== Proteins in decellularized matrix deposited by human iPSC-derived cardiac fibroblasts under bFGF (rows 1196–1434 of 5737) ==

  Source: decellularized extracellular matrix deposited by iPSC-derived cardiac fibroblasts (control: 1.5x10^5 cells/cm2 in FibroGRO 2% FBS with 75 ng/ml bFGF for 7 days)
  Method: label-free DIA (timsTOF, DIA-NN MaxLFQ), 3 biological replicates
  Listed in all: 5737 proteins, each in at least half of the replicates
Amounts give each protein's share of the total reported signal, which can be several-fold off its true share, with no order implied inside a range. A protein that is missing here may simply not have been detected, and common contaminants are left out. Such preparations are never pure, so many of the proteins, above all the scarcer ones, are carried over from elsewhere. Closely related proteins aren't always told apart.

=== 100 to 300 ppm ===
  ACAP2 Arf-GAP with coiled-coil, ANK repeat and PH domain-containing protein 2 [Q15057]
  ACIN1 Apoptotic chromatin condensation inducer in the nucleus [Q9UKV3]
  AGK Acylglycerol kinase, mitochondrial [Q53H12]
  AHCTF1 Protein ELYS [Q8WYP5]
  AP3D1 AP-3 complex subunit delta-1 [O14617]
  ARL6IP6 ADP-ribosylation factor-like protein 6-interacting protein 6 [Q8N6S5]
  ASNS Asparagine synthetase [glutamine-hydrolyzing] [P08243]
  BAK1 Bcl-2 homologous antagonist/killer [Q16611]
  BOP1 Ribosome biogenesis protein BOP1 [Q14137]
  CALM1/CALM2/CALM3 Calmodulin-1 [P0DP23]
  CALR Calreticulin [P27797]
  CAPN5 Calpain-5 [O15484]
  CAST Calpastatin [P20810]
  CCDC124 Coiled-coil domain-containing protein 124 [Q96CT7]
  CDC37 Hsp90 co-chaperone Cdc37 [Q16543]
  CNN1 Calponin-1 [P51911]
  CPSF6 Cleavage and polyadenylation specificity factor subunit 6 [Q16630]
  CSNK1A1 Casein kinase I isoform alpha [P48729]
  CSNK2A2 Casein kinase II subunit alpha' [P19784]
  CTSD Cathepsin D [P07339]
  CYTH3/CYTH1/CYTH2 Cytohesin-3 [O43739]
  DDX56 Probable ATP-dependent RNA helicase DDX56 [Q9NY93]
  DEK Protein DEK [P35659]
  DERA Deoxyribose-phosphate aldolase [Q9Y315]
  DHCR24 Delta(24)-sterol reductase [Q15392]
  EDF1 Endothelial differentiation-related factor 1 [O60869]
  EFHD2 EF-hand domain-containing protein D2 [Q96C19]
  EIF3I Eukaryotic translation initiation factor 3 subunit I [Q13347]
  EIF4B Eukaryotic translation initiation factor 4B [P23588]
  ERG28 Ergosterol biosynthetic protein 28 homolog [Q9UKR5]
  EXOSC2 Exosome complex component RRP4 [Q13868]
  FXR2 RNA-binding protein FXR2 [P51116]
  HNRNPUL1 Heterogeneous nuclear ribonucleoprotein U-like protein 1 [Q9BUJ2]
  IPO4 Importin-4 [Q8TEX9]
  JUP Junction plakoglobin [P14923]
  KIAA2013 Uncharacterized protein KIAA2013 [Q8IYS2]
  LOXL4 Lysyl oxidase homolog 4 [Q96JB6]
  LRRC47 Leucine-rich repeat-containing protein 47 [Q8N1G4]
  LRRFIP1 Leucine-rich repeat flightless-interacting protein 1 [Q32MZ4]
  MAGED2 Melanoma-associated antigen D2 [Q9UNF1]
  MAP7D1 MAP7 domain-containing protein 1 [Q3KQU3]
  MECR Enoyl-[acyl-carrier-protein] reductase, mitochondrial [Q9BV79]
  MEST Mesoderm-specific transcript homolog protein [Q5EB52]
  MRPL39 Large ribosomal subunit protein mL39 [Q9NYK5]
  MT-ATP8 ATP synthase F(0) complex subunit 8 [P03928]
  NCKAP1 Nck-associated protein 1 [Q9Y2A7]
  NDUFB7 NADH dehydrogenase [ubiquinone] 1 beta subcomplex subunit 7 [P17568]
  NDUFV1 NADH dehydrogenase [ubiquinone] flavoprotein 1, mitochondrial [P49821]
  NOP16 Nucleolar protein 16 [Q9Y3C1]
  NUP153 Nuclear pore complex protein Nup153 [P49790]
  PAFAH1B2 Platelet-activating factor acetylhydrolase IB subunit alpha2 [P68402]
  PAG1 Phosphoprotein associated with glycosphingolipid-enriched microdomains 1 [Q9NWQ8]
  PARD3 Partitioning defective 3 homolog [Q8TEW0]
  PCBP3 Poly(rC)-binding protein 3 [P57721]
  PIK3C3 Phosphatidylinositol 3-kinase catalytic subunit type 3 [Q8NEB9]
  PLD3 5'-3' exonuclease PLD3 [Q8IV08]
  POLR2B DNA-directed RNA polymerase II subunit RPB2 [P30876]
  POLR2C DNA-directed RNA polymerase II subunit RPB3 [P19387]
  PPP1R12A Protein phosphatase 1 regulatory subunit 12A [O14974]
  PRRC2C Protein PRRC2C [Q9Y520]
  PSMB1 Proteasome subunit beta type-1 [P20618]
  PSMD14 26S proteasome non-ATPase regulatory subunit 14 [O00487]
  RAB23 Ras-related protein Rab-23 [Q9ULC3]
  RAB8B Ras-related protein Rab-8B [Q92930]
  RCL1 RNA 3'-terminal phosphate cyclase-like protein [Q9Y2P8]
  RRP1B Ribosomal RNA processing protein 1 homolog B [Q14684]
  SCCPDH Saccharopine dehydrogenase-like oxidoreductase [Q8NBX0]
  SDC1 Syndecan-1 [P18827]
  SEC61A1 Protein transport protein Sec61 subunit alpha isoform 1 [P61619]
  SERPINB6 Serpin B6 [P35237]
  SH3BP4 SH3 domain-binding protein 4 [Q9P0V3]
  SMARCC1 SWI/SNF complex subunit SMARCC1 [Q92922]
  SMC2 Structural maintenance of chromosomes protein 2 [O95347]
  SNTB2 Beta-2-syntrophin [Q13425]
  SRP72 Signal recognition particle subunit SRP72 [O76094]
  SRSF1 Serine/arginine-rich splicing factor 1 [Q07955]
  SRSF7 Serine/arginine-rich splicing factor 7 [Q16629]
  STT3B Dolichyl-diphosphooligosaccharide--protein glycosyltransferase subunit STT3B [Q8TCJ2]
  SUB1 Activated RNA polymerase II transcriptional coactivator p15 [P53999]
  TFB1M Dimethyladenosine transferase 1, mitochondrial [Q8WVM0]
  TGFB1I1 Transforming growth factor beta-1-induced transcript 1 protein [O43294]
  THBS2 Thrombospondin-2 [P35442]
  TOMM22 Mitochondrial import receptor subunit TOM22 homolog [Q9NS69]
  TPP2 Tripeptidyl-peptidase 2 [P29144]
  TTN Titin [Q8WZ42]
  UBE2I SUMO-conjugating enzyme UBC9 [P63279]
  UBXN4 UBX domain-containing protein 4 [Q92575]
  UQCRB Cytochrome b-c1 complex subunit 7 [P14927]
  UQCRFS1 Cytochrome b-c1 complex subunit Rieske, mitochondrial [P47985]
  WDR18 WD repeat-containing protein 18 [Q9BV38]
  WLS Protein wntless homolog [Q5T9L3]
  XPO1 Exportin-1 [O14980]

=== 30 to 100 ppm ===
  ABI1 Abl interactor 1 [Q8IZP0]
  ACSL4 Long-chain-fatty-acid--CoA ligase 4 [O60488]
  ADD1 Alpha-adducin [P35611]
  ADD3 Gamma-adducin [Q9UEY8]
  AP3B1 AP-3 complex subunit beta-1 [O00203]
  ARHGEF2 Rho guanine nucleotide exchange factor 2 [Q92974]
  ARHGEF7 Rho guanine nucleotide exchange factor 7 [Q14155]
  ARL3 ADP-ribosylation factor-like protein 3 [P36405]
  ATP13A1 Endoplasmic reticulum transmembrane helix translocase [Q9HD20]
  ATP6AP2 Renin receptor [O75787]
  ATXN2L Ataxin-2-like protein [Q8WWM7]
  BCLAF1 Bcl-2-associated transcription factor 1 [Q9NYF8]
  BMS1 Ribosome biogenesis protein BMS1 homolog [Q14692]
  CCDC137 Coiled-coil domain-containing protein 137 [Q6PK04]
  CDC42BPB Serine/threonine-protein kinase MRCK beta [Q9Y5S2]
  CHCHD6 MICOS complex subunit MIC25 [Q9BRQ6]
  CSK Tyrosine-protein kinase CSK [P41240]
  CSNK2B Casein kinase II subunit beta [P67870]
  CUL4A Cullin-4A [Q13619]
  DERL1 Derlin-1 [Q9BUN8]
  DERPC Decreased expression in renal and prostate cancer protein [P0CG12]
  DNAJA1 DnaJ homolog subfamily A member 1 [P31689]
  DNAJC19 Mitochondrial import inner membrane translocase subunit TIM14 [Q96DA6]
  DNM1 Dynamin-1 [Q05193]
  DOCK5 Dedicator of cytokinesis protein 5 [Q9H7D0]
  EIF1AY/EIF1AX Eukaryotic translation initiation factor 1A, Y-chromosomal [O14602]
  EIF3D Eukaryotic translation initiation factor 3 subunit D [O15371]
  EIF3H Eukaryotic translation initiation factor 3 subunit H [O15372]
  ELMO2 Engulfment and cell motility protein 2 [Q96JJ3]
  EMC3 ER membrane protein complex subunit 3 [Q9P0I2]
  EML4 Echinoderm microtubule-associated protein-like 4 [Q9HC35]
  EMP3 Epithelial membrane protein 3 [P54852]
  ENO3 Beta-enolase [P13929]
  ESF1 ESF1 homolog [Q9H501]
  FAM98A Protein FAM98A [Q8NCA5]
  FLT1 Vascular endothelial growth factor receptor 1 [P17948]
  FLYWCH1 FLYWCH-type zinc finger-containing protein 1 [Q4VC44]
  FUBP1 Far upstream element-binding protein 1 [Q96AE4]
  FXR1 RNA-binding protein FXR1 [P51114]
  GDI2 Rab GDP dissociation inhibitor beta [P50395]
  GNPNAT1 Glucosamine 6-phosphate N-acetyltransferase [Q96EK6]
  GPAA1 GPI-anchor transamidase component GPAA1 [O43292]
  GPC1 Glypican-1 [P35052]
  GPD2 Glycerol-3-phosphate dehydrogenase, mitochondrial [P43304]
  GSTK1 Glutathione S-transferase kappa 1 [Q9Y2Q3]
  H1-10 Histone H1.10 [Q92522]
  HDAC1 Histone deacetylase 1 [Q13547]
  HEXB Beta-hexosaminidase subunit beta [P07686]
  HNRNPAB Heterogeneous nuclear ribonucleoprotein A/B [Q99729]
  IGF2R Cation-independent mannose-6-phosphate receptor [P11717]
  IGFBP4 Insulin-like growth factor-binding protein 4 [P22692]
  INHBE Inhibin beta E chain [P58166]
  IPO7 Importin-7 [O95373]
  ITPRID2 Protein ITPRID2 [P28290]
  JAGN1 Protein jagunal homolog 1 [Q8N5M9]
  KPNA6 Importin subunit alpha-7 [O60684]
  LAMA4 Laminin subunit alpha-4 [Q16363]
  LETM1 Mitochondrial proton/calcium exchanger protein [O95202]
  LIG3 DNA ligase 3 [P49916]
  LIMS3/LIMS4 LIM and senescent cell antigen-like-containing domain protein 3 [P0CW19]
  LMAN2 Vesicular integral-membrane protein VIP36 [Q12907]
  LSM4 U6 snRNA-associated Sm-like protein LSm4 [Q9Y4Z0]
  LUM Lumican [P51884]
  MAP4K4 Mitogen-activated protein kinase kinase kinase kinase 4 [O95819]
  MMP2 72 kDa type IV collagenase [P08253]
  MPG DNA-3-methyladenine glycosylase [P29372]
  MRPL22 Large ribosomal subunit protein uL22m [Q9NWU5]
  MRPL40 Large ribosomal subunit protein mL40 [Q9NQ50]
  MRPL50 Large ribosomal subunit protein mL50 [Q8N5N7]
  MRPS23 Small ribosomal subunit protein mS23 [Q9Y3D9]
  NAA50 N-alpha-acetyltransferase 50 [Q9GZZ1]
  NAPA Alpha-soluble NSF attachment protein [P54920]
  NDUFA12 NADH dehydrogenase [ubiquinone] 1 alpha subcomplex subunit 12 [Q9UI09]
  NDUFB5 NADH dehydrogenase [ubiquinone] 1 beta subcomplex subunit 5, mitochondrial [O43674]
  NDUFB8 NADH dehydrogenase [ubiquinone] 1 beta subcomplex subunit 8, mitochondrial [O95169]
  NDUFS4 NADH dehydrogenase [ubiquinone] iron-sulfur protein 4, mitochondrial [O43181]
  NHP2 H/ACA ribonucleoprotein complex subunit 2 [Q9NX24]
  NOB1 RNA-binding protein NOB1 [Q9ULX3]
  NOC4L Nucleolar complex protein 4 homolog [Q9BVI4]
  NOP9 Nucleolar protein 9 [Q86U38]
  NUP214 Nuclear pore complex protein Nup214 [P35658]
  NUP62 Nuclear pore glycoprotein p62 [P37198]
  NUP85 Nuclear pore complex protein Nup85 [Q9BW27]
  P3H1 Prolyl 3-hydroxylase 1 [Q32P28]
  PAK1IP1 p21-activated protein kinase-interacting protein 1 [Q9NWT1]
  PARP4 Protein mono-ADP-ribosyltransferase PARP4 [Q9UKK3]
  PFN2 Profilin-2 [P35080]
  PLGRKT Plasminogen receptor (KT) [Q9HBL7]
  PRMT5 Protein arginine N-methyltransferase 5 [O14744]
  PRPF31 U4/U6 small nuclear ribonucleoprotein Prp31 [Q8WWY3]
  PSMA4 Proteasome subunit alpha type-4 [P25789]
  PSMD4 26S proteasome non-ATPase regulatory subunit 4 [P55036]
  PTK7 Inactive tyrosine-protein kinase 7 [Q13308]
  PUM3 Pumilio homolog 3 [Q15397]
  PWP1 Periodic tryptophan protein 1 homolog [Q13610]
  RAB14 Ras-related protein Rab-14 [P61106]
  RAB18 Ras-related protein Rab-18 [Q9NP72]
  RAB34 Ras-related protein Rab-34 [Q9BZG1]
  RAB6A Ras-related protein Rab-6A [P20340]
  RAB8A Ras-related protein Rab-8A [P61006]
  RAVER1 Ribonucleoprotein PTB-binding 1 [Q8IY67]
  RBM22 Pre-mRNA-splicing factor RBM22 [Q9NW64]
  RFTN1 Raftlin [Q14699]
  RO60 RNA-binding protein RO60 [P10155]
  RPRD1A Regulation of nuclear pre-mRNA domain-containing protein 1A [Q96P16]
  RRP36 Ribosomal RNA processing protein 36 homolog [Q96EU6]
  SCAF4 SR-related and CTD-associated factor 4 [O95104]
  SCYL1 N-terminal kinase-like protein [Q96KG9]
  SF3A2 Splicing factor 3A subunit 2 [Q15428]
  SGPP1 Sphingosine-1-phosphate phosphatase 1 [Q9BX95]
  SH3GL1 Endophilin-A2 [Q99961]
  SLC1A5 Neutral amino acid transporter B(0) [Q15758]
  SMC6 Structural maintenance of chromosomes protein 6 [Q96SB8]
  SNRPB2 U2 small nuclear ribonucleoprotein B'' [P08579]
  SPATS2L SPATS2-like protein [Q9NUQ6]
  SQOR Sulfide:quinone oxidoreductase, mitochondrial [Q9Y6N5]
  SRGN Serglycin [P10124]
  STXBP3 Syntaxin-binding protein 3 [O00186]
  SYNE1 Nesprin-1 [Q8NF91]
  SYPL1 Synaptophysin-like protein 1 [Q16563]
  TBL2 Transducin beta-like protein 2 [Q9Y4P3]
  TCOF1 Treacle protein [Q13428]
  TEX10 Testis-expressed protein 10 [Q9NXF1]
  TIMM13 Mitochondrial import inner membrane translocase subunit Tim13 [Q9Y5L4]
  TIMM50 Mitochondrial import inner membrane translocase subunit TIM50 [Q3ZCQ8]
  TJP1 Tight junction protein 1 [Q07157]
  TM9SF3 Transmembrane 9 superfamily member 3 [Q9HD45]
  TMED2 Transmembrane emp24 domain-containing protein 2 [Q15363]
  TMED5 Transmembrane emp24 domain-containing protein 5 [Q9Y3A6]
  TMEM201 Transmembrane protein 201 [Q5SNT2]
  TMEM237 Transmembrane protein 237 [Q96Q45]
  TNPO1 Transportin-1 [Q92973]
  TOMM34 Mitochondrial import receptor subunit TOM34 [Q15785]
  TRA2B Transformer-2 protein homolog beta [P62995]
  TRAM1 Translocating chain-associated membrane protein 1 [Q15629]
  TRAM2 Translocating chain-associated membrane protein 2 [Q15035]
  TUBG1 Tubulin gamma-1 chain [P23258]
  TXLNA Alpha-taxilin [P40222]
  TXNDC5 Thioredoxin domain-containing protein 5 [Q8NBS9]
  UBTD1 Ubiquitin domain-containing protein 1 [Q9HAC8]
  UQCRC1 Cytochrome b-c1 complex subunit 1, mitochondrial [P31930]
  VPS16 Vacuolar protein sorting-associated protein 16 homolog [Q9H269]
  WDR5 WD repeat-containing protein 5 [P61964]
  WDR74 WD repeat-containing protein 74 [Q6RFH5]
  YWHAH 14-3-3 protein eta [Q04917]
  YY2/YY1 Transcription factor YY2 [O15391]
  ZNF593 Zinc finger protein 593 [O00488]